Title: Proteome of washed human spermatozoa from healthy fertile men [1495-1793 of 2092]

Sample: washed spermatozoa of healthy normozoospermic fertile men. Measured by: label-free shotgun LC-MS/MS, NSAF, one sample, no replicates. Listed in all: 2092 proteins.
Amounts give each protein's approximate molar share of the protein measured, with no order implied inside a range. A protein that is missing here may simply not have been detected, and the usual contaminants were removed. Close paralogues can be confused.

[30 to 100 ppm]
symbol,accession
A0A087WSW9,A0A087WSW9
A0A087WT82,A0A087WT82
A0A087WTG3,A0A087WTG3
A0A087WTS0,A0A087WTS0
A0A087WUM2,A0A087WUM2
A0A087WY82,A0A087WY82
A0A087WZ15,A0A087WZ15
A0A0C4DGZ6,A0A0C4DGZ6
A0A0D9SFB5,A0A0D9SFB5
A0A1W2PPS8,A0A1W2PPS8
A0A2R8Y4N4,A0A2R8Y4N4
A6NL99,A6NL99
ABCF1,H0YGW7
ABCF3,Q9NUQ8
ABHD16A,A0A0G2JJD3
ABHD17B,Q5VST6
ACTN2,P35609
ADAM10,O14672
ADPRS,Q9NX46
ADSS2,P30520
AGL,P35573
AGPAT2,O15120
AHCYL1,O43865
AK5,Q9Y6K8
AKR1B15,C9JRZ8
AKR1E2,E9PK93
ANXA10,Q9UJ72
AOC1,P19801
AP1G1,O43747
AP1M1,E7ENJ6
AP3M1,Q9Y2T2
AP3S1,F5H459
ARAF,P10398
ARFRP1,Q13795
ASMTL,O95671
ATG7,C9J415
ATP6V1C1,P21283
ATP6V1H,G3V126
B1ANM7,B1ANM7
B4GALT4,C9J3R8
B4GALT5,O43286
B4GAT1,O43505
BCHE,F8WEX7
BCKDHB,P21953
BDH2,Q9BUT1
BIN1,O00499
BPGM,P07738
C1GALT1C1,Q96EU7
C1orf50,Q9BV19
C4A,A0A0G2JPR0
C4B_2,A0A0G2JL54
C9orf152,Q5JTZ5
CA6,P23280
CABS1,Q96KC9
CANT1,Q8WVQ1
CAT,P04040
CATIP,Q7Z7H3
CCNY,Q8ND76
CCNYL1,H7C0P7
CCNYL2,Q5T2Q4
CD151,E9PMR4
CD2AP,Q9Y5K6
CD47,A0A2R8Y484
CD55,B1AP13
CENPV,Q7Z7K6
CFAP410,O43822
CFI,E7ETH0
CHCHD6,J3QTA6
CHKB,Q9Y259
CIMIP4,O43247
CKMT1A,P12532
CKMT2,D6R998
CLTCL1,A0A087WX41
CNOT9,Q92600
COL18A1,P39060
COPG2,Q9UBF2
COPS3,Q9UNS2
COX6A1,P12074
CPNE2,H3BQQ3
CPNE9,Q8IYJ1
CRIP2,H0YHD8
CRKL,P46109
CSE1L,P55060
CTPS1,A0A3B3IRI2
CTPS2,Q9NRF8
CYLC1,P35663
DCTN1,A0A7P0Z4C3
DDI2,Q5TDH0
DNAJB4,Q9UDY4
DNASE1,P24855
DNM3,Q9UQ16
DOP1B,Q9Y3R5
DPP7,Q9UHL4
DPY19L2P1,Q6NXN4
DRC4,H3BP65
DRC5,Q5JU01
DRICH1,Q6PGQ1
DSC2,Q02487
DUSP3,K7ELG5
DYNC1I2,Q13409
DYNC1LI1,C9JGM7
E9PR62,E9PR62
EFCAB6,Q5THR3
EFEMP1,Q12805
EFEMP2,E9PRU1
EFHC2,Q5JST6
EFHD1,H7C0I0
EFHD2,Q96C19
EFNA1,P20827
EIF2B5,A0A3B3IUB1
EIF3A,Q14152
EIF3B,P55884
EIF3D,O15371
EIF4E,D6RBW1
EIF4G1,A0A7I2Y1C3
EIF5,P55010
EPHX1,P07099
EPRS1,P07814
EQTN,Q9NQ60
FAM177A1,G3V583
FARSA,K7ER00
FBP2,O00757
FBXW9,Q5XUX1
FLAD1,Q5T191
FSTL1,Q12841
FUCA2,Q9BTY2
FYN,P06241
GCLC,A0A2R8YEL6
GFPT2,O94808
GLB1L,Q6UWU2
GNA14,O95837
GNL1,A0A140T8Y2
GNPAT,O15228
GORASP2,Q9H8Y8
GP2,P55259
GPC2,A0A0J9YXG7
GRPEL1,Q9HAV7
GSDMD,G3V1A6
GSPT2,Q8IYD1
HACL1,C9J306
HAPLN1,P10915
HARS1,A0A6Q8PF07
HCK,H0Y3C5
HMGCS2,P54868
HNRNPH1,E5RGV0
HPCAL1,E9PC71
HSDL1,Q3SXM5
HSDL2,Q6YN16
IBA57,Q5T440
IGFBP4,P22692
IMPDH1,A0A3B3IRL5
IPO7,O95373
IQGAP1,H0YLE8
IRF6,O14896
ISG15,A0A096LNZ9
ISYNA1,Q9NPH2
KLHL10,Q6JEL2
KPNA6,O60684
LANCL2,Q9NS86
LGALS7,P47929
LIPI,A0A087WZG8
LRP2BP,G5E9Z9
LRRC47,Q8N1G4
M0QYT0,M0QYT0
M6PR,F5GX30
MACROD1,A0A6Q8PH91
MARCHF5,Q9NX47
MATN2,O00339
ME2,A0A1W2PPH1
MFF,A0A0A0MS29
MIEN1,J3KTI2
MOGS,A0A3B3IRK6
MPO,P05164
MRI1,Q9BV20
MSLN,Q13421
MTHFS,A0A0U1RQM3
MYH14,M0QY43
MYO1E,Q12965
NACA,E9PAV3
NDUFB11,Q9NX14
NDUFS1,B4DJ81
NECAP2,F6SKB8
NFS1,Q9Y697
NHLRC2,Q8NBF2
NIBAN1,Q9BZQ8
NIBAN2,Q96TA1
NME8,Q8N427
NT5DC4,Q86YG4
NUDT16,Q96DE0
NUP98,A0A3B3ITD8
OPLAH,O14841
OSBP,P22059
OVCH2,A0A087X1V8
PAM,A0A804HKV8
PAOX,Q6QHF9
PAQR7,Q86WK9
PDCD4,Q53EL6
PEDS1-UBE2V1,I3L0A0
PFDN5,A0A7I2V5H9
PIERCE1,Q5BN46
PIGR,P01833
PKLR,P30613
PLBD2,Q8NHP8
PMM2,H3BR08
POLR2H,C9JLU1
PPM1A,P35813
PPP1R13B,A0A3B3ISJ2
PPP2R2B,Q00005
PPP2R2D,Q66LE6
PPP2R5D,E9PFR3
PPP3CA,E7ETC2
PPP3CC,H0YB02
PREB,B5MC98
PREP,P48147
PRKCD,Q05655
PRKCSH,K7ELL7
PRMT1,E9PKG1
PROCA1,A0A804HIV4
PRR30,Q53SZ7
PRRC1,Q96M27
PRSS50,Q9UI38
PSMD9,F5GX23
PSMG3,Q9BT73
PTER,Q96BW5
PTPRS,Q13332
PUDP,Q08623
PYGL,P06737
PYGM,P11217
RAB15,G3V196
RAB22A,Q9UL26
RAB29,O14966
RAB39A,Q14964
RAB39B,Q96DA2
RABGGTA,H0YLH3
RAP2B,P61225
RAP2C,A0A087X2C3
RHOQ,P17081
RIBC2,Q9H4K1
RO60,P10155
RP2,O75695
RRM2B,Q7LG56
RSPH6A,M0R2K1
RTCA,O00442
RTCB,Q9Y3I0
RTRAF,Q9Y224
RWDD1,Q9H446
SAXO3,A0A1B0GTJ6
SDCBP2,Q9H190
SDF4,A0A5F9UP49
SEC14L1,Q92503
SERPINB9,P50453
SETD9,Q8NE22
SFRP1,Q8N474
SH3GL3,Q99963
SLC25A24,Q6NUK1
SLC30A4,O14863
SMOC2,Q9H3U7
SNRPD1,J3QLI9
SNX1,Q13596
SPATA32,Q96LK8
SPMIP7,A4D263
TARS1,P26639
TBC1D15,Q8TC07
TBC1D24,Q9ULP9
TCTE1,Q5JU00
TEKTL1,Q8IYK2
TESK2,Q96S53
THBS1,P07996
THBS4,P35443
TIPRL,O75663
TKT,E9PFF2
TKTL1,P51854
TMED3,Q9Y3Q3
TMEM43,Q9BTV4
TNFAIP8L1,Q8WVP5
TOR1B,O14657
TP53TG5,Q9Y2B4
TPD52L2,A0A087WYR3
TRADD,Q15628
TRAP1,I3L0K7
TRIM25,Q14258
TSPAN6,O43657
TSSK1B,Q9BXA7
TST,B1AH48
TWF2,A0A7I2V5B1
TXNDC5,Q8NBS9
TXNDC9,B8ZZX4
UAP1L1,Q3KQV9
UBA6,A0AVT1
UBE2R2,Q712K3
UFC1,Q9Y3C8
USO1,O60763
VARS1,A0A140T936
VPS26B,Q4G0F5
VPS4B,O75351
VPS50,Q96JG6
XPO1,A0A7I2V2Y6
YES1,J3QRU1
ZMYND12,Q9H0C1